**Protein content of cultured normal human articular knee chondrocytes (untreated control) (1 to 364 of 728)**

Commercially sourced normal human articular knee chondrocytes were grown in monolayer in DMEM/F12 with 10% fetal bovine serum and lysed for whole-cell proteomics. This is the untreated, medium-only control collected alongside cells given 100 µM hydrogen peroxide for 1 hour, a model of the oxidative stress thought to contribute to osteoarthritis.

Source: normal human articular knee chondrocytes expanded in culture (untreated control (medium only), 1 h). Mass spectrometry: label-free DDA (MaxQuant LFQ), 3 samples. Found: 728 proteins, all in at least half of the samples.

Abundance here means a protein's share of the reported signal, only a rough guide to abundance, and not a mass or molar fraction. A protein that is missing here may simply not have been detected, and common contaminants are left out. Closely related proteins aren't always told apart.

Actin, cytoplasmic 1 (ACTB): 58000 ppm; Vimentin (VIM): 50000 ppm; Fibronectin (FN1): 31000 ppm; Elongation factor 1-alpha 1 (EEF1A1/EEF1A1P5): 25000 ppm; Histone H3.3 (H3-3A): 20000 ppm; Histone H2B type 1-L (H2BC13/H2BC14/H2BC15/…): 19000 ppm; Thymosin beta-4 (TMSB4X): 18000 ppm; Glyceraldehyde-3-phosphate dehydrogenase (GAPDH): 13000 ppm; Pyruvate kinase PKM (PKM): 12000 ppm; L-lactate dehydrogenase A chain (LDHA): 11000 ppm; 14-3-3 protein theta (YWHAQ): 10000 ppm.
Galectin-1 (LGALS1): 9600 ppm; Filamin-A (FLNA): 8700 ppm; Prelamin-A/C (LMNA): 8500 ppm; Histone H4 (H4C1): 8400 ppm; Tropomyosin alpha-1 chain (TPM1): 7900 ppm; Cysteine and glycine-rich protein 1 (CSRP1): 7800 ppm; Triosephosphate isomerase (TPI1): 7500 ppm; Alpha-actinin-4 (ACTN4): 7500 ppm; Calumenin (CALU): 7100 ppm; Tubulin alpha-1B chain (TUBA1B): 7000 ppm; Calreticulin (CALR): 6800 ppm.
Fructose-bisphosphate aldolase A (ALDOA): 6600 ppm; Myosin-9 (MYH9): 6500 ppm; Cathepsin B (CTSB): 6500 ppm; Tubulin beta-2B chain (TUBB2B): 6400 ppm; Tropomyosin alpha-4 chain (TPM4): 6200 ppm; Transgelin-2 (TAGLN2): 6200 ppm; Profilin-1 (PFN1): 6100 ppm; Annexin A2 (ANXA2/ANXA2P2): 6100 ppm; 14-3-3 protein epsilon (YWHAE): 5400 ppm; Endoplasmic reticulum chaperone BiP (HSPA5): 5300 ppm; Heat shock cognate 71 kDa protein (HSPA8): 5300 ppm.
Prosaposin (PSAP): 5200 ppm; Brain acid soluble protein 1 (BASP1): 4900 ppm; Cofilin-1 (CFL1): 4800 ppm; Alpha-enolase (ENO1): 4800 ppm; Protein disulfide-isomerase (P4HB): 4800 ppm; Myosin light polypeptide 6 (MYL6): 4700 ppm; Alpha-crystallin B chain (CRYAB): 4600 ppm; Transgelin (TAGLN): 4500 ppm; Peroxiredoxin-1 (PRDX1): 4500 ppm; Chloride intracellular channel protein 4 (CLIC4): 4300 ppm; Protein S100-A11 (S100A11): 4200 ppm.
Calmodulin-3 (CALM3/CALM2/CALM1): 4200 ppm; Neuroblast differentiation-associated protein AHNAK (AHNAK): 4100 ppm; Tubulin beta chain (TUBB): 4100 ppm; Nicotinamide N-methyltransferase (NNMT): 4000 ppm; Serpin H1 (SERPINH1): 4000 ppm; Protein disulfide-isomerase A3 (PDIA3): 3900 ppm; Heat shock protein beta-1 (HSPB1): 3900 ppm; Phosphoglycerate mutase 1 (PGAM1): 3800 ppm; Thrombospondin-1 (THBS1): 3600 ppm; Tenascin (TNC): 3600 ppm; Moesin (MSN): 3600 ppm.
14-3-3 protein zeta/delta (YWHAZ): 3600 ppm; Peptidyl-prolyl cis-trans isomerase A (PPIA): 3500 ppm; CD59 glycoprotein (CD59): 3500 ppm; Annexin A5 (ANXA5): 3500 ppm; 14-3-3 protein beta/alpha (YWHAB): 3500 ppm; Tubulin beta-4B chain (TUBB4B): 3500 ppm; Elongation factor 2 (EEF2): 3400 ppm; Cathepsin D (CTSD): 3300 ppm; Nucleoside diphosphate kinase B (NME2/NME2P1): 3200 ppm; Thy-1 membrane glycoprotein (THY1): 3200 ppm; Nucleophosmin (NPM1): 3200 ppm.
14-3-3 protein gamma (YWHAG): 3200 ppm; Caldesmon (CALD1): 3200 ppm; Superoxide dismutase [Mn], mitochondrial (SOD2): 3100 ppm; Fibrillin-1 (FBN1): 3100 ppm; Endoplasmin (HSP90B1): 3000 ppm; Peptidyl-prolyl cis-trans isomerase B (PPIB): 2900 ppm; Alpha-actinin-1 (ACTN1): 2900 ppm; Myosin regulatory light chain 12A (MYL12A/MYL12B): 2900 ppm; Heat shock protein HSP 90-alpha (HSP90AA1): 2800 ppm; Prothymosin alpha (PTMA): 2800 ppm; Heterogeneous nuclear ribonucleoprotein A1 (HNRNPA1/HNRNPA1L2): 2800 ppm.
Collagen alpha-1(VI) chain (COL6A1): 2700 ppm; Basement membrane-specific heparan sulfate proteoglycan core protein (HSPG2): 2700 ppm; Heterogeneous nuclear ribonucleoprotein A3 (HNRNPA3): 2700 ppm; Adenylyl cyclase-associated protein 1 (CAP1): 2700 ppm; Phosphoglycerate kinase 1 (PGK1): 2600 ppm; Large ribosomal subunit protein eL6 (RPL6): 2400 ppm; Plectin (PLEC): 2400 ppm; Fatty acid synthase (FASN): 2400 ppm; Destrin (DSTN): 2300 ppm; Large ribosomal subunit protein uL24 (RPL26): 2300 ppm; CD99 antigen (CD99): 2300 ppm.
Collagen alpha-1(XII) chain (COL12A1): 2300 ppm; Protein S100-A6 (S100A6): 2300 ppm; Myristoylated alanine-rich C-kinase substrate (MARCKS): 2200 ppm; Heterogeneous nuclear ribonucleoproteins A2/B1 (HNRNPA2B1): 2200 ppm; Collagen alpha-3(VI) chain (COL6A3): 2100 ppm; Parathymosin (PTMS): 2100 ppm; Annexin A1 (ANXA1): 2100 ppm; Collagen alpha-1(I) chain (COL1A1): 2100 ppm; Heat shock protein HSP 90-beta (HSP90AB1): 2100 ppm; Eukaryotic translation initiation factor 5A-1 (EIF5A/EIF5AL1): 2000 ppm; Cysteine-rich protein 1 (CRIP1): 2000 ppm.
Clathrin heavy chain 1 (CLTC): 2000 ppm; Small ribosomal subunit protein eS1 (RPS3A): 2000 ppm; Reticulon-4 (RTN4): 2000 ppm; Gelsolin (GSN): 2000 ppm; PDZ and LIM domain protein 5 (PDLIM5): 1900 ppm; Collagen alpha-2(VI) chain (COL6A2): 1900 ppm; Transketolase (TKT): 1900 ppm; Cytoskeleton-associated protein 4 (CKAP4): 1900 ppm; Tropomyosin alpha-3 chain (TPM3): 1900 ppm; SH3 domain-binding glutamic acid-rich-like protein 3 (SH3BGRL3): 1900 ppm; Talin-1 (TLN1): 1900 ppm.
Transforming growth factor-beta-induced protein ig-h3 (TGFBI): 1900 ppm; WD repeat-containing protein 1 (WDR1): 1900 ppm; Thioredoxin (TXN): 1900 ppm; CD63 antigen (CD63): 1900 ppm; Protein S100-A10 (S100A10): 1800 ppm; Superoxide dismutase [Cu-Zn] (SOD1): 1700 ppm; Cell division control protein 42 homolog (CDC42): 1700 ppm; Large ribosomal subunit protein uL16 (RPL10): 1700 ppm; Rho GDP-dissociation inhibitor 1 (ARHGDIA): 1700 ppm; Lysosome-associated membrane glycoprotein 1 (LAMP1): 1700 ppm; Beta-2-microglobulin (B2M): 1700 ppm.
Caveolin-1 (CAV1): 1700 ppm; Dihydropyrimidinase-related protein 2 (DPYSL2): 1700 ppm; GTP-binding nuclear protein Ran (RAN): 1600 ppm; Histone H1.2 (H1-2): 1600 ppm; Chloride intracellular channel protein 1 (CLIC1): 1600 ppm; Large ribosomal subunit protein uL30 (RPL7): 1600 ppm; Ribonuclease inhibitor (RNH1): 1600 ppm; Large ribosomal subunit protein uL2 (RPL8): 1600 ppm; EMILIN-1 (EMILIN1): 1600 ppm; Progranulin (GRN): 1600 ppm; Protein S100-A4 (S100A4): 1500 ppm.
Transmembrane glycoprotein NMB (GPNMB): 1500 ppm; Large ribosomal subunit protein P2 (RPLP2): 1500 ppm; NPC intracellular cholesterol transporter 2 (NPC2): 1500 ppm; Aminopeptidase N (ANPEP): 1500 ppm; Ribosome-binding protein 1 (RRBP1): 1400 ppm; UDP-glucose 6-dehydrogenase (UGDH): 1400 ppm; Calponin-3 (CNN3): 1400 ppm; Protein disulfide-isomerase A6 (PDIA6): 1400 ppm; Transforming protein RhoA (RHOA): 1400 ppm; Large ribosomal subunit protein eL32 (RPL32): 1400 ppm; ATP synthase F(1) complex subunit beta, mitochondrial (ATP5F1B): 1400 ppm.
Phosphatidylethanolamine-binding protein 1 (PEBP1): 1400 ppm; Chitinase-3-like protein 1 (CHI3L1): 1400 ppm; Major vault protein (MVP): 1400 ppm; Large ribosomal subunit protein eL8 (RPL7A): 1300 ppm; Large ribosomal subunit protein uL10 (RPLP0/RPLP0P6): 1300 ppm; ADP/ATP translocase 2 (SLC25A5): 1300 ppm; Thioredoxin domain-containing protein 5 (TXNDC5): 1300 ppm; Large ribosomal subunit protein uL3 (RPL3): 1300 ppm; Heterogeneous nuclear ribonucleoprotein K (HNRNPK): 1300 ppm; Lysosomal protective protein (CTSA): 1300 ppm; Four and a half LIM domains protein 1 (FHL1): 1300 ppm.
Cystatin-B (CSTB): 1300 ppm; NADH-cytochrome b5 reductase 3 (CYB5R3): 1300 ppm; CD44 antigen (CD44): 1300 ppm; Large ribosomal subunit protein eL14 (RPL14): 1300 ppm; Transmembrane emp24 domain-containing protein 2 (TMED2): 1300 ppm; Glutathione S-transferase P (GSTP1): 1300 ppm; Translocator protein (TSPO): 1300 ppm; Small ribosomal subunit protein uS7 (RPS5): 1300 ppm; Small ribosomal subunit protein uS3 (RPS3): 1300 ppm; Ubiquitin-ribosomal protein eS31 fusion protein (RPS27A/UBA52/UBB/…): 1200 ppm; Reticulocalbin-3 (RCN3): 1200 ppm.
Small ribosomal subunit protein eS26 (RPS26/RPS26P11): 1200 ppm; Large ribosomal subunit protein eL30 (RPL30): 1200 ppm; Nucleoside diphosphate kinase A (NME1): 1200 ppm; Elongation factor 1-delta (EEF1D): 1200 ppm; Heat shock 70 kDa protein 1B (HSPA1B/HSPA1A): 1200 ppm; Vinculin (VCL): 1200 ppm; C-type mannose receptor 2 (MRC2): 1200 ppm; Large ribosomal subunit protein eL13 (RPL13): 1200 ppm; Small ribosomal subunit protein eS7 (RPS7): 1200 ppm; ATP synthase F(1) complex subunit alpha, mitochondrial (ATP5F1A): 1200 ppm; Macrophage-capping protein (CAPG): 1100 ppm.
LIM and SH3 domain protein 1 (LASP1): 1100 ppm; Translocating chain-associated membrane protein 1 (TRAM1): 1100 ppm; NAD(P)H dehydrogenase [quinone] 1 (NQO1): 1100 ppm; Peroxiredoxin-6 (PRDX6): 1100 ppm; Protein-glutamine gamma-glutamyltransferase 2 (TGM2): 1100 ppm; Heat shock protein beta-6 (HSPB6): 1100 ppm; Glucose-6-phosphate isomerase (GPI): 1100 ppm; Stress-70 protein, mitochondrial (HSPA9): 1100 ppm; Ras-related protein Rab-1A (RAB1A): 1100 ppm; High mobility group protein B1 (HMGB1/HMGB1P1): 1100 ppm; Small ribosomal subunit protein eS4, X isoform (RPS4X): 1100 ppm.
Splicing factor, proline- and glutamine-rich (SFPQ): 1100 ppm; Large ribosomal subunit protein uL4 (RPL4): 1100 ppm; Nucleobindin-2 (NUCB2): 1100 ppm; Glycine--tRNA ligase (GARS1): 1100 ppm; Large ribosomal subunit protein uL18 (RPL5): 1100 ppm; Electron transfer flavoprotein subunit alpha, mitochondrial (ETFA): 1100 ppm; Astrocytic phosphoprotein PEA-15 (PEA15): 1100 ppm; Peptidyl-prolyl cis-trans isomerase FKBP10 (FKBP10): 1100 ppm; Glucosidase 2 subunit beta (PRKCSH): 1000 ppm; Large ribosomal subunit protein uL15 (RPL27A): 1000 ppm; Cadherin-13 (CDH13): 1000 ppm.
Coronin-1C (CORO1C): 1000 ppm; Large ribosomal subunit protein eL20 (RPL18A): 1000 ppm; Large ribosomal subunit protein eL19 (RPL19): 1000 ppm; Aldo-keto reductase family 1 member B1 (AKR1B1): 1000 ppm; Protein disulfide-isomerase A4 (PDIA4): 1000 ppm; Plastin-3 (PLS3): 1000 ppm; Small ribosomal subunit protein uS2 (RPSA): 1000 ppm; L-lactate dehydrogenase B chain (LDHB): 1000 ppm; Large ribosomal subunit protein uL5 (RPL11): 1000 ppm; Atlastin-3 (ATL3): 980 ppm; Y-box-binding protein 1 (YBX1): 980 ppm.
Reticulocalbin-1 (RCN1): 970 ppm; Integrin beta-5 (ITGB5): 970 ppm; Microtubule-associated protein 4 (MAP4): 960 ppm; Caveolae-associated protein 1 (CAVIN1): 960 ppm; Dolichyl-diphosphooligosaccharide--protein glycosyltransferase subunit 1 (RPN1): 950 ppm; Rab GDP dissociation inhibitor beta (GDI2): 950 ppm; Small ubiquitin-related modifier 2 (SUMO2/SUMO4/SUMO3): 940 ppm; Guanine nucleotide-binding protein G(I)/G(S)/G(O) subunit gamma-12 (GNG12): 940 ppm; SERPINE1 mRNA-binding protein 1 (SERBP1): 940 ppm; Annexin A6 (ANXA6): 930 ppm; Perilipin-3 (PLIN3): 930 ppm.
60 kDa heat shock protein, mitochondrial (HSPD1): 930 ppm; Protein transport protein Sec23A (SEC23A): 930 ppm; Small ribosomal subunit protein eS12 (RPS12): 930 ppm; Neutral alpha-glucosidase AB (GANAB): 930 ppm; Transitional endoplasmic reticulum ATPase (VCP): 920 ppm; Histone H1.5 (H1-5): 920 ppm; Fascin (FSCN1): 920 ppm; Malate dehydrogenase, mitochondrial (MDH2): 920 ppm; Translationally-controlled tumor protein (TPT1): 910 ppm; Dolichyl-diphosphooligosaccharide--protein glycosyltransferase subunit 2 (RPN2): 910 ppm; 14-3-3 protein eta (YWHAH): 910 ppm.
Poly(rC)-binding protein 1 (PCBP1): 900 ppm; Large ribosomal subunit protein uL6 (RPL9): 900 ppm; Large ribosomal subunit protein eL22 (RPL22): 900 ppm; Plasma membrane ascorbate-dependent reductase CYBRD1 (CYBRD1): 900 ppm; Small ribosomal subunit protein uS5 (RPS2): 890 ppm; Calnexin (CANX): 890 ppm; Large ribosomal subunit protein eL28 (RPL28): 890 ppm; Small ribosomal subunit protein eS8 (RPS8): 880 ppm; Small ribosomal subunit protein uS4 (RPS9): 870 ppm; Small ribosomal subunit protein eS6 (RPS6): 870 ppm; Lysosome membrane protein 2 (SCARB2): 860 ppm.
Large ribosomal subunit protein eL31 (RPL31): 860 ppm; RNA-binding motif protein, X chromosome (RBMX/RBMXL1): 850 ppm; Tryptophan--tRNA ligase, cytoplasmic (WARS1): 850 ppm; ADP-ribosylation factor 1 (ARF1/ARF3): 850 ppm; Heterogeneous nuclear ribonucleoproteins C1/C2 (HNRNPC/HNRNPCL4/HNRNPCL1/…): 850 ppm; ADP-ribosylation factor 4 (ARF4): 840 ppm; Small ribosomal subunit protein uS17 (RPS11): 840 ppm; Collagen alpha-2(I) chain (COL1A2): 840 ppm; 1,4-alpha-glucan-branching enzyme (GBE1): 830 ppm; Actin-related protein 2/3 complex subunit 1B (ARPC1B): 830 ppm; Large ribosomal subunit protein uL22 (RPL17): 830 ppm.
Large ribosomal subunit protein uL23 (RPL23A): 830 ppm; Heterogeneous nuclear ribonucleoprotein U (HNRNPU): 830 ppm; Ras-related protein Rab-5C (RAB5C): 820 ppm; Parkinson disease protein 7 (PARK7): 820 ppm; Phosphoglucomutase-1 (PGM1): 820 ppm; Elongation factor 1-gamma (EEF1G): 820 ppm; Unconventional myosin-Ic (MYO1C): 810 ppm; Alcohol dehydrogenase class-3 (ADH5): 800 ppm; Non-selective voltage-gated ion channel VDAC1 (VDAC1): 800 ppm; Tubulin beta-6 chain (TUBB6): 800 ppm; Synaptic vesicle membrane protein VAT-1 homolog (VAT1): 790 ppm.
Adenylate kinase isoenzyme 1 (AK1): 790 ppm; Small ribosomal subunit protein eS10 (RPS10/RPS10P5): 790 ppm; Malate dehydrogenase, cytoplasmic (MDH1): 780 ppm; Signal transducer and activator of transcription 1-alpha/beta (STAT1): 780 ppm; Large ribosomal subunit protein P1 (RPLP1): 780 ppm; Fibulin-2 (FBLN2): 780 ppm; Sarcoplasmic/endoplasmic reticulum calcium ATPase 2 (ATP2A2): 770 ppm; Glutathione S-transferase omega-1 (GSTO1): 760 ppm; Myeloid-derived growth factor (MYDGF): 750 ppm; Transaldolase (TALDO1): 750 ppm; Guanine nucleotide-binding protein G(i) subunit alpha-2 (GNAI2): 750 ppm.
Large ribosomal subunit protein uL11 (RPL12): 750 ppm; Protein S100-A16 (S100A16): 740 ppm; CD9 antigen (CD9): 740 ppm; Elongation factor Tu, mitochondrial (TUFM): 730 ppm; Src substrate cortactin (CTTN): 730 ppm; Ras GTPase-activating-like protein IQGAP1 (IQGAP1): 730 ppm; Small ribosomal subunit protein RACK1 (RACK1): 730 ppm; Large ribosomal subunit protein eL15 (RPL15): 730 ppm; Polypyrimidine tract-binding protein 1 (PTBP1): 730 ppm; Purine nucleoside phosphorylase (PNP): 730 ppm; Small ribosomal subunit protein uS15 (RPS13): 720 ppm.
Large ribosomal subunit protein eL21 (RPL21): 710 ppm; Large ribosomal subunit protein uL1 (RPL10A): 700 ppm; Four and a half LIM domains protein 2 (FHL2): 690 ppm; Septin-2 (SEPTIN2): 680 ppm; Prolyl 4-hydroxylase subunit alpha-1 (P4HA1): 680 ppm; Large ribosomal subunit protein eL18 (RPL18): 680 ppm; Lysosomal alpha-glucosidase (GAA): 680 ppm; Zyxin (ZYX): 680 ppm; Surfeit locus protein 4 (SURF4): 680 ppm; T-complex protein 1 subunit alpha (TCP1): 670 ppm; Protein transport protein Sec31A (SEC31A): 670 ppm.
D-3-phosphoglycerate dehydrogenase (PHGDH): 670 ppm; Small ribosomal subunit protein eS17 (RPS17): 670 ppm; Nucleolin (NCL): 670 ppm; Dihydropyrimidinase-related protein 3 (DPYSL3): 670 ppm; Protein ERGIC-53 (LMAN1): 660 ppm; Small ribosomal subunit protein eS19 (RPS19): 650 ppm; Palladin (PALLD): 650 ppm; Tubulin alpha-1C chain (TUBA1C): 650 ppm; Non-POU domain-containing octamer-binding protein (NONO): 640 ppm; Actin-related protein 3 (ACTR3): 640 ppm; Heterogeneous nuclear ribonucleoprotein D0 (HNRNPD): 640 ppm.
Ras-related protein Rap-1b (RAP1B/RAP1BL): 640 ppm; Rho GTPase-activating protein 1 (ARHGAP1): 630 ppm; Large ribosomal subunit protein eL24 (RPL24): 630 ppm; Barrier-to-autointegration factor (BANF1): 630 ppm; Small ribosomal subunit protein uS9 (RPS16): 620 ppm; Ubiquitin-like modifier-activating enzyme 1 (UBA1): 620 ppm; Eukaryotic initiation factor 4A-I (EIF4A1): 620 ppm; Epoxide hydrolase 1 (EPHX1): 610 ppm; HLA class I histocompatibility antigen, A alpha chain (HLA-A): 610 ppm; Serine protease HTRA1 (HTRA1): 600 ppm; Non-selective voltage-gated ion channel VDAC2 (VDAC2): 600 ppm.
Isocitrate dehydrogenase [NADP] cytoplasmic (IDH1): 590 ppm; Large ribosomal subunit protein eL36 (RPL36): 590 ppm; Protein SET (SET/SETSIP): 590 ppm; Small ribosomal subunit protein eS27 (RPS27): 590 ppm; T-complex protein 1 subunit theta (CCT8): 590 ppm; Protein transport protein Sec61 subunit alpha isoform 1 (SEC61A1/SEC61A2): 580 ppm; Peroxiredoxin-5, mitochondrial (PRDX5): 580 ppm; 28 kDa heat- and acid-stable phosphoprotein (PDAP1): 580 ppm; Ras-related C3 botulinum toxin substrate 1 (RAC1/RAC3/RAC2): 570 ppm; Phosphoserine aminotransferase (PSAT1): 570 ppm; Calponin-2 (CNN2): 570 ppm.
Cysteine-rich protein 2 (CRIP2): 560 ppm; Phosphatidylinositol-binding clathrin assembly protein (PICALM): 560 ppm; S-formylglutathione hydrolase (ESD): 550 ppm; Adenosine 5'-monophosphoramidase HINT1 (HINT1): 550 ppm; Vesicle-trafficking protein SEC22b (SEC22B): 550 ppm; Peroxiredoxin-2 (PRDX2): 540 ppm; Small ribosomal subunit protein eS21 (RPS21): 540 ppm; Stomatin (STOM): 540 ppm; Small ribosomal subunit protein uS10 (RPS20): 540 ppm; Cytoplasmic FMR1-interacting protein 1 (CYFIP1/CYFIP2): 540 ppm; Septin-7 (SEPTIN7): 530 ppm.
Disabled homolog 2 (DAB2): 530 ppm; Tumor protein D54 (TPD52L2): 530 ppm; Alanine--tRNA ligase, cytoplasmic (AARS1): 520 ppm; Tubulin beta-3 chain (TUBB3): 520 ppm; Vesicle-associated membrane protein-associated protein A (VAPA): 510 ppm; Cathepsin Z (CTSZ): 510 ppm; Small ribosomal subunit protein uS13 (RPS18): 510 ppm; Elongation factor 1-beta (EEF1B2): 510 ppm; Protein NDRG1 (NDRG1): 510 ppm; Protein enabled homolog (ENAH): 510 ppm; Coatomer subunit gamma-1 (COPG1): 510 ppm.
Zinc transporter SLC39A7 (SLC39A7): 510 ppm; Prohibitin-2 (PHB2): 500 ppm; Glia-derived nexin (SERPINE2): 500 ppm; Ubiquitin-conjugating enzyme E2 L3 (UBE2L3/UBE2L5): 490 ppm; Lysosome-associated membrane glycoprotein 2 (LAMP2): 490 ppm; Heterogeneous nuclear ribonucleoprotein Q (SYNCRIP): 490 ppm; F-actin-capping protein subunit alpha-2 (CAPZA2): 490 ppm; Staphylococcal nuclease domain-containing protein 1 (SND1): 490 ppm; EH domain-containing protein 2 (EHD2): 480 ppm; Heterogeneous nuclear ribonucleoprotein A0 (HNRNPA0): 480 ppm; N-acetylneuraminate-9-phosphate synthase (NANS): 480 ppm.
N-acetylglucosamine-6-sulfatase (GNS): 480 ppm.

Cytoskeletal proteins dominate the top, with actin, vimentin, tropomyosins, transgelins and filamin, and fibronectin sits close behind. This fits chondrocytes that have taken on a fibroblast-like character after expansion in monolayer. Secretory-pathway chaperones that handle extracellular matrix proteins, such as calreticulin, BiP, protein disulfide-isomerases and the collagen chaperone serpin H1, are also prominent. Values are each protein's share of the total measured intensity, not absolute amounts.